Title: Serum lipids of fasted mice with induced LIF expression versus controls

Tamoxifen was given to TgLC mice to switch on a leukemia inhibitory factor (LIF) transgene and to TgL control mice. Serum was collected from fasted animals and lipids were profiled by reversed-phase LC-MS in positive ion mode. LIF is an IL-6 family cytokine that the study links to suppressed hepatic lipogenesis and cachexia.

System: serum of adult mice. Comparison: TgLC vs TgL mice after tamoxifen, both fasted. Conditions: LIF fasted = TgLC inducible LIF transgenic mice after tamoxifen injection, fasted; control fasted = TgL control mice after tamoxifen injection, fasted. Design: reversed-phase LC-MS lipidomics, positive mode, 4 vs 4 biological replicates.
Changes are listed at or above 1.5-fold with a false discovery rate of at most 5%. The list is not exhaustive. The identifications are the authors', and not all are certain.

Of 237 compounds tested, 23 were higher and 24 lower in “LIF fasted” than in “control fasted”.

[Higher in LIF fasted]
- PE 34:3 — 7.2-fold, 4/4 agree
- PE 34:2 — 4.3-fold, 4/4 agree
- CE 18:0 — 3.8-fold, 4/4 agree
- DG 40:5 — 3.4-fold, 4/4 agree
- CE 20:1 — 3.4-fold, 4/4 agree
- PE 38:6 — 2.5-fold, 4/4 agree
- DG 38:6 — 2.5-fold, 4/4 agree
- DG 38:5 — 2.5-fold, 4/4 agree
- PE 36:2 — 2.3-fold, 4/4 agree
- PE 36:4 — 2.2-fold, 4/4 agree
- DG 40:8 — 2.2-fold, 4/4 agree
- PE 36:3 — 2.2-fold, 4/4 agree
- DG 40:7 — 2.1-fold, 4/4 agree
- TG 56:3 — 2-fold, 4/4 agree
- PE 38:4 — 2-fold, 4/4 agree
- DG 38:3 — 2-fold, 4/4 agree
- DG 32:2 — 1.9-fold, 4/4 agree
- SM 18:1;O2/16:0 — 1.9-fold, 4/4 agree
- CE 18:1 — 1.8-fold, 4/4 agree
- TG 58:6 — 1.8-fold, 4/4 agree
- DG 36:4 — 1.8-fold, 4/4 agree
- DG 40:6 — 1.8-fold, 4/4 agree
- PC 42:8 — 1.8-fold, 4/4 agree

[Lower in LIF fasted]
- LPC 20:3 — 4.6-fold, 4/4 agree
- MG 16:0 — 3.8-fold, 4/4 agree
- LPC 20:4 — 3.5-fold, 4/4 agree
- CE 20:3 — 2.9-fold, 4/4 agree
- MG 18:0 — 2.6-fold, 4/4 agree
- MG 14:0 — 2.6-fold, 4/4 agree
- LPC 22:5 — 2.6-fold, 4/4 agree
- LPC 18:3 — 2.6-fold, 4/4 agree
- PC 44:10 — 2.5-fold, 4/4 agree
- LPC 18:2 — 2.5-fold, 4/4 agree
- LPE 20:3 — 2.4-fold, 4/4 agree
- LPE 20:1 — 2.3-fold, 4/4 agree
- DG 44:8 — 2.2-fold, 4/4 agree
- LPC 18:1 — 2.2-fold, 4/4 agree
- LPC 20:2 — 2.1-fold, 4/4 agree
- DG 42:6 — 2.1-fold, 4/4 agree
- CE 22:4 — 2-fold, 4/4 agree
- CE 20:2 — 1.9-fold, 4/4 agree
- LPC 16:1 — 1.8-fold, 4/4 agree
- LPC 20:5 — 1.8-fold, 4/4 agree
- CE 20:4 — 1.8-fold, 4/4 agree
- LPE 22:6 — 1.7-fold, 4/4 agree
- LPE 20:4 — 1.6-fold, 4/4 agree
- LPE 18:1 — 1.6-fold, 4/4 agree

Phosphatidylethanolamines (PE 34:2, PE 34:3, PE 36:2) and polyunsaturated diglycerides (DG 38:5, DG 38:6, DG 40:5) are higher in LIF-induced mice. Lysophosphatidylcholines (LPC 18:2, LPC 20:3, LPC 20:4) and monoglycerides are lower. Fed LIF-induced mice show much the same shift.